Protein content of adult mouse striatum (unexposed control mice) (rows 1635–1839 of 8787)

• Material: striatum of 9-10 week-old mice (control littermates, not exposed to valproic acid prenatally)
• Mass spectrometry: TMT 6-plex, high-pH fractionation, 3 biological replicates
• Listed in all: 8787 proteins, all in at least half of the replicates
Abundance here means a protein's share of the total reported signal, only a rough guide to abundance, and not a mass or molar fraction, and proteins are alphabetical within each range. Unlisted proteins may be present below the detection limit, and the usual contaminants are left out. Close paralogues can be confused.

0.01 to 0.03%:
gene	protein
Abcd3	ATP-binding cassette sub-family D member 3
Acot11	Acyl-coenzyme A thioesterase 11
Adsl	Adenylosuccinate lyase
Agap1	Arf-GAP with GTPase, ANK repeat and PH domain-containing protein 1
Agpat3	1-acyl-sn-glycerol-3-phosphate acyltransferase gamma
Aifm3	Apoptosis-inducing factor 3
Ak2	Adenylate kinase 2, mitochondrial
Ak5	Adenylate kinase isoenzyme 5
Akr7a2	Aflatoxin B1 aldehyde reductase member 2
Aldh3a2	Aldehyde dehydrogenase family 3 member A2
Alg2	Alpha-1,3/1,6-mannosyltransferase ALG2
Apmap	Adipocyte plasma membrane-associated protein
Appl2	DCC-interacting protein 13-beta
Arglu1	Arginine and glutamate-rich protein 1
Arhgap1	Rho GTPase-activating protein 1
Arid1a	AT-rich interactive domain-containing protein 1A
Atg7	Ubiquitin-like modifier-activating enzyme ATG7
Atp5if1	ATPase inhibitor, mitochondrial
Atrn	Attractin
Atrx	Transcriptional regulator ATRX
Avl9	Late secretory pathway protein AVL9 homolog
Bcs1l	Mitochondrial chaperone BCS1
C2cd5	C2 domain-containing protein 5
Cacnb4	Voltage-dependent L-type calcium channel subunit beta-4
Cacybp	Calcyclin-binding protein
Camkk1	Calcium/calmodulin-dependent protein kinase kinase 1
Capn2	Calpain-2 catalytic subunit
Caprin1	Caprin-1
Carm1	Histone-arginine methyltransferase CARM1
Cat	Catalase
Cc2d1a	Coiled-coil and C2 domain-containing protein 1A
Ccdc22	Coiled-coil domain-containing protein 22
Ccdc6	Coiled-coil domain-containing protein 6
Cd81	CD81 antigen
Cdh2	Cadherin-2
Cfl2	Cofilin-2
Chordc1	Cysteine and histidine-rich domain-containing protein 1
Cops5	COP9 signalosome complex subunit 5
Cpt1a	Carnitine O-palmitoyltransferase 1, liver isoform
Csnk2a2	Casein kinase II subunit alpha'
Cspg5	Chondroitin sulfate proteoglycan 5
Ctsd	Cathepsin D
Dbt	Lipoamide acyltransferase component of branched-chain alpha-keto acid dehydrogenase complex, mitochondrial
Dcps	m7GpppX diphosphatase
Ddx19a	ATP-dependent RNA helicase DDX19A
Ddx6	Probable ATP-dependent RNA helicase DDX6
Dgke	Diacylglycerol kinase epsilon
Dgkz	Diacylglycerol kinase zeta
Dhx29	ATP-dependent RNA helicase DHX29
Dnajb2	DnaJ homolog subfamily B member 2
Dnajc3	DnaJ homolog subfamily C member 3
Dnajc8	DnaJ homolog subfamily C member 8
Dnpep	Aspartyl aminopeptidase
Eif2s1	Eukaryotic translation initiation factor 2 subunit 1
Eif3h	Eukaryotic translation initiation factor 3 subunit H
Eif4a3	Eukaryotic initiation factor 4A-III
Eif5	Eukaryotic translation initiation factor 5
Elavl3	ELAV-like protein 3
Elfn2	Protein phosphatase 1 regulatory subunit 29
Elmo1	Engulfment and cell motility protein 1
Elp3	Elongator complex protein 3
Etf1	Eukaryotic peptide chain release factor subunit 1
Farsa	Phenylalanine--tRNA ligase alpha subunit
Fhl1	Four and a half LIM domains protein 1
Gfm1	Elongation factor G, mitochondrial
Gmds	GDP-mannose 4,6 dehydratase
Gnas	Guanine nucleotide-binding protein G(s) subunit alpha isoforms XLas
Grhpr	Glyoxylate reductase/hydroxypyruvate reductase
Grm1	Metabotropic glutamate receptor 1
Gsto1	Glutathione S-transferase omega-1
Gtf2i	General transcription factor II-I
Hagh	Hydroxyacylglutathione hydrolase, mitochondrial
Hap1	Huntingtin-associated protein 1
Hbs1l	HBS1-like protein
Hnrnpab	Heterogeneous nuclear ribonucleoprotein A/B
Hnrnpul1	Heterogeneous nuclear ribonucleoprotein U-like protein 1
Igf2r	Cation-independent mannose-6-phosphate receptor
Impdh2	Inosine-5'-monophosphate dehydrogenase 2
Ipo9	Importin-9
Iqgap1	Ras GTPase-activating-like protein IQGAP1
Iqsec3	IQ motif and SEC7 domain-containing protein 3
Itgb8	Integrin beta-8
Jakmip1	Janus kinase and microtubule-interacting protein 1
Jph3	Junctophilin-3
Katnal1	Katanin p60 ATPase-containing subunit A-like 1
Kctd8	BTB/POZ domain-containing protein KCTD8
Khdrbs1	KH domain-containing, RNA-binding, signal transduction-associated protein 1
Kif3b	Kinesin-like protein KIF3B
Kit	Mast/stem cell growth factor receptor Kit
Kpna6	Importin subunit alpha-7
Krit1	Krev interaction trapped protein 1
Lars2	Probable leucine--tRNA ligase, mitochondrial
Lingo1	Leucine-rich repeat and immunoglobulin-like domain-containing nogo receptor-interacting protein 1
Lrrc40	Leucine-rich repeat-containing protein 40
Lrrc59	Leucine-rich repeat-containing protein 59
Lrrk2	Leucine-rich repeat serine/threonine-protein kinase 2
Lztfl1	Leucine zipper transcription factor-like protein 1
Lzts3	Leucine zipper putative tumor suppressor 3
Map1lc3a	Microtubule-associated protein 1 light chain 3 alpha
Mark3	MAP/microtubule affinity-regulating kinase 3
Micu1	Calcium uptake protein 1, mitochondrial
Mpdz	Multiple PDZ domain protein
Naa25	N-alpha-acetyltransferase 25, NatB auxiliary subunit
Nap1l1	Nucleosome assembly protein 1-like 1
Naxd	ATP-dependent (S)-NAD(P)H-hydrate dehydratase
Ncs1	Neuronal calcium sensor 1
Ndrg4	Protein NDRG4
Ndufab1	Acyl carrier protein, mitochondrial
Ndufaf4	NADH dehydrogenase [ubiquinone] 1 alpha subcomplex assembly factor 4
Nipbl	Nipped-B-like protein
Nme2	Nucleoside diphosphate kinase B
Nmral1	NmrA-like family domain-containing protein 1
Nop56	Nucleolar protein 56
Nt5c3a	Cytosolic 5'-nucleotidase 3A
Numb	Protein numb homolog
Osbpl6	Oxysterol-binding protein-related protein 6
Pam	Peptidyl-glycine alpha-amidating monooxygenase
Pcyox1	Prenylcysteine oxidase 1
Pdap1	28 kDa heat- and acid-stable phosphoprotein
Pdpk1	3-phosphoinositide-dependent protein kinase 1
Pdpr	Pyruvate dehydrogenase phosphatase regulatory subunit, mitochondrial
Pdxp	Chronophin
Peak1	Inactive tyrosine-protein kinase PEAK1
Pex5l	PEX5-related protein
Pfdn2	Prefoldin subunit 2
Pfkfb2	6-phosphofructo-2-kinase/fructose-2,6-bisphosphatase 2
Pip4k2c	Phosphatidylinositol 5-phosphate 4-kinase type-2 gamma
Plppr3	Phospholipid phosphatase-related protein type 3
Plxna2	Plexin-A2
Ppa2	Inorganic pyrophosphatase 2, mitochondrial
Ppp2r5c	Serine/threonine-protein phosphatase 2A 56 kDa regulatory subunit gamma isoform
Ppp4r4	Serine/threonine-protein phosphatase 4 regulatory subunit 4
Prkacb	cAMP-dependent protein kinase catalytic subunit beta
Prkcsh	Glucosidase 2 subunit beta
Prodh	Proline dehydrogenase 1, mitochondrial
Prxl2a	Peroxiredoxin-like 2A
Psmb1	Proteasome subunit beta type-1
Psmb7	Proteasome subunit beta type-7
Psmd14	26S proteasome non-ATPase regulatory subunit 14
Psmd8	26S proteasome non-ATPase regulatory subunit 8
Ptbp2	Polypyrimidine tract-binding protein 2
Ptprf	Receptor-type tyrosine-protein phosphatase F
Rab18	Ras-related protein Rab-18
Rbm25	RNA-binding protein 25
Rdh14	Retinol dehydrogenase 14
Rftn2	Raftlin-2
Rin1	Ras and Rab interactor 1
Rmdn3	Regulator of microtubule dynamics protein 3
Rnf123	E3 ubiquitin-protein ligase RNF123
Rnmt	mRNA cap guanine-N(7) methyltransferase
Robo1	Roundabout homolog 1
Rpl12	Large ribosomal subunit protein uL11
Rpl14	Large ribosomal subunit protein eL14
Rpl17	Large ribosomal subunit protein uL22
Rpl21	Large ribosomal subunit protein eL21
Rpl32	Large ribosomal subunit protein eL32
Rps7	Small ribosomal subunit protein eS7
Ruvbl1	RuvB-like 1
Sbds	Ribosome maturation protein SBDS
Sbf2	Myotubularin-related protein 13
Sccpdh	Saccharopine dehydrogenase-like oxidoreductase
Scrn3	Secernin-3
Sdk2	Protein sidekick-2
Sec62	Translocation protein SEC62
Sf3a3	Splicing factor 3A subunit 3
Sh3gl3	Endophilin-A3
Shmt2	Serine hydroxymethyltransferase, mitochondrial
Slc39a10	Zinc transporter ZIP10
Slc6a1	Sodium- and chloride-dependent GABA transporter 1
Snrpd2	Small nuclear ribonucleoprotein Sm D2
Snx5	Sorting nexin-5
Son	Protein SON
Sort1	Sortilin
Sparcl1	SPARC-like protein 1
Spart	Spartin
Spg7	Mitochondrial inner membrane m-AAA protease component paraplegin
Spr	Sepiapterin reductase
Srpk2	SRSF protein kinase 2
Srsf4	Serine/arginine-rich splicing factor 4
Stim1	Stromal interaction molecule 1
Stx12	Syntaxin-12
Supt5h	Transcription elongation factor SPT5
Tbc1d10b	TBC1 domain family member 10B
Tecr	Very-long-chain enoyl-CoA reductase
Thnsl1	Threonine synthase-like 1
Tomm34	Mitochondrial import receptor subunit TOM34
Trappc12	Trafficking protein particle complex subunit 12
Trim32	E3 ubiquitin-protein ligase TRIM32
Trim9	E3 ubiquitin-protein ligase TRIM9
Tsc1	Hamartin
Tsn	Translin
Tubgcp2	Gamma-tubulin complex component 2
Txn	Thioredoxin
Txnl1	Thioredoxin-like protein 1
Ubr1	E3 ubiquitin-protein ligase UBR1
Ubtf	Nucleolar transcription factor 1
Ufl1	E3 UFM1-protein ligase 1
Upf2	Regulator of nonsense transcripts 2
Usp32	Ubiquitin carboxyl-terminal hydrolase 32
Vac14	Protein VAC14 homolog
Vgf	Neurosecretory protein VGF
Vps52	Vacuolar protein sorting-associated protein 52 homolog
Vta1	Vacuolar protein sorting-associated protein VTA1 homolog
Wdfy1	WD repeat and FYVE domain-containing protein 1
Yme1l1	ATP-dependent zinc metalloprotease YME1L1